== Protein content of blood serum from healthy sedentary rats ==

Blood serum was taken from healthy, sedentary adult rats that served as controls in a study of cancer cachexia.

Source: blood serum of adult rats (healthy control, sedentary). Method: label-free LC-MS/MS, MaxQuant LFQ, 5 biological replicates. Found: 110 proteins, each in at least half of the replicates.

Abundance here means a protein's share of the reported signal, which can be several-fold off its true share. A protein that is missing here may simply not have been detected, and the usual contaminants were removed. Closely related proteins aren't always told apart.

rank	gene	name	amount (ppm)	seen in
1	Alb	Albumin	320000	5/5
2	Tf	Serotransferrin	68000	5/5
3	Ahsg	Alpha-2-HS-glycoprotein	54000	5/5
4	Igg-2a	Ig gamma-2A chain C region	49000	5/5
5	Hpx	Hemopexin	37000	5/5
6	A1m	Alpha-1-macroglobulin	36000	5/5
7	P20767	Ig lambda-2 chain C region	35000	5/5
8	A1i3	Alpha-1-inhibitor 3	31000	5/5
9	Apoh	Beta-2-glycoprotein 1	28000	5/5
10	Ambp	Protein AMBP	27000	5/5
11	Apoa2	Apolipoprotein A-II	26000	5/5
12	C3	Complement C3	22000	5/5
13	Apoe	Apolipoprotein E	22000	5/5
14	F2	Prothrombin	21000	5/5
15	C4	Complement C4	18000	5/5
16	P01835	Ig kappa chain C region, B allele	17000	5/5
17	C2		16000	5/5
18	Vtn	Vitronectin	15000	5/5
19	Gc	Vitamin D-binding protein	11000	5/5
20	Kng1l1	T-kininogen 2	11000	5/5
21	Cfi	Complement factor I	8100	5/5
22	Apoc3	Apolipoprotein C-III	7900	5/5
23	Igh-1a	Ig gamma-2B chain C region	7000	5/5
24	F13a1	Coagulation factor XIII A chain	6900	5/5
25	Hp	Haptoglobin	6100	5/5
26	M0RA79		5400	5/5
27	Itih4	Inter-alpha-trypsin inhibitor heavy chain 4	4800	5/5
28	Plg	Plasminogen	4400	5/5
29	Cfh		4000	5/5
30	Jchain	Joining chain of multimeric IgA and IgM	3600	5/5
31	Igkvl11	Immunoglobulin kappa variable like 14	3400	5/5
32	Apoa4	Apolipoprotein A-IV	3300	5/5
33	C9	Complement component C9	3300	5/5
34	Fetub	Fetuin-B	2900	5/5
35	Crp	C-reactive protein	2600	5/5
36	Selenop	Selenoprotein P	2600	5/5
37	F13b		2600	5/5
38	AABR07034730.2	Ig-like domain-containing protein	2400	4/5
39	Cfp		2400	5/5
40	D3ZXH4		2300	5/5
41	Ighm	Immunoglobulin heavy constant epsilon	2100	5/5
42	F1M8N5		1900	5/5
43	C8a	Complement C8 alpha chain	1800	5/5
44	LOC100365438		1800	5/5
45	Hrg	Histidine-rich glycoprotein	1600	5/5
46	C4a	Complement C4A	1500	4/5
47	Z4YNU6		1400	5/5
48	LOC100912707		1400	5/5
49	Mbl1	Mannose-binding protein A	1400	5/5
50	Cp	Ceruloplasmin	1400	5/5
51	Fn1	Fibronectin	1300	5/5
52	LOC100362687		1300	5/5
53	Ppbp		1200	5/5
54	Map1	T-kininogen 1	1100	5/5
55	P20759	Ig gamma-1 chain C region	1100	5/5
56	Clu	Clusterin	1100	5/5
57	Itih3	Inter-alpha-trypsin inhibitor heavy chain H3	1100	5/5
58	D3ZPL2		990	5/5
59	Kng1	Kininogen-1	940	5/5
60	Serpinf2	RCG33981, isoform CRA_a	930	5/5
61	Azgp1	Zinc-alpha-2-glycoprotein	930	5/5
62	Cd5l		890	5/5
63	AABR07065814.2	Ig-like domain-containing protein	820	5/5
64	Inhca	Inhibitor of carbonic anhydrase	670	5/5
65	LOC297568		650	5/5
66	Cfhr1	Complement component factor h-like 1	630	5/5
67	C6	Complement component C6	600	5/5
68	Serpina3n	Serine protease inhibitor A3N	580	5/5
69	C8b	Complement component C8 beta chain	570	5/5
70	Actg1/Actb/Actg2/…	Actin, cytoplasmic 2	560	5/5
71	C7		550	5/5
72	Sod3	Extracellular superoxide dismutase [Cu-Zn]	530	5/5
73	C5	Complement C5	500	5/5
74	F9	Coagulation factor IX	430	5/5
75	Pcsk9	Proprotein convertase subtilisin/kexin type 9	420	5/5
76	Itih1	Inter-alpha-trypsin inhibitor heavy chain H1	420	5/5
77	Serpina3k	Serine protease inhibitor A3K	380	5/5
78	Hps5	Serum amyloid A protein	340	5/5
79	Mug1	Murinoglobulin-1	340	4/5
80	Igfbp3	Insulin-like growth factor-binding protein 3	330	5/5
81	AABR07060872.1	Ig-like domain-containing protein	320	5/5
82	Apoc1	Apolipoprotein C-I	320	5/5
83	Ces1c	Carboxylesterase 1C	310	5/5
84	Serpina3l	Serine protease inhibitor A3L	280	5/5
85	Afm	Afamin	270	5/5
86	Serpinc1	Antithrombin-III	260	5/5
87	Itih2	Inter-alpha-trypsin inhibitor heavy chain 2	250	5/5
88	Icoslg	Inducible T-cell co-stimulator ligand	250	5/5
89	Mbl2	Mannose-binding protein C	240	5/5
90	Hba1	Hemoglobin subunit alpha-1/2	240	4/5
91	Serpina1	Alpha-1-antiproteinase	220	5/5
92	Lyz1/Lyz2	Lysozyme C-1	220	5/5
93	Cfb		210	4/5
94	F12	Coagulation factor XII	170	5/5
95	Egfr	Receptor protein-tyrosine kinase	170	5/5
96	Ecm1	Extracellular matrix protein 1	170	5/5
97	Pgam2	Phosphoglycerate mutase 2	160	5/5
98	Rnase4	Ribonuclease 4	160	5/5
99	Pros1	Vitamin K-dependent protein S	140	4/5
100	Rbp4	Retinol-binding protein 4	120	5/5
101	Ywhag	14-3-3 protein gamma	120	5/5
102	Trhde	Thyrotropin-releasing hormone-degrading ectoenzyme	120	4/5
103	F10	Coagulation factor X	110	3/5
104	Hamp	Hepcidin	97	5/5
105	Apoc2	Apolipoprotein C-II	66	3/5
106	C1r		62	3/5
107	Hbb	Hemoglobin subunit beta-1	54	4/5
108	Serpina6	Corticosteroid-binding globulin	39	3/5
109	Grn	Progranulin	34	3/5
110	Habp2	Factor VII-activating protease	22	4/5

Albumin dominates the list, followed by the classic abundant serum proteins: transferrin, fetuin-A, immunoglobulins, hemopexin, alpha-1-macroglobulin, apolipoproteins and complement factors. T-kininogen, a rat-specific acute-phase protein, is already detectable at baseline.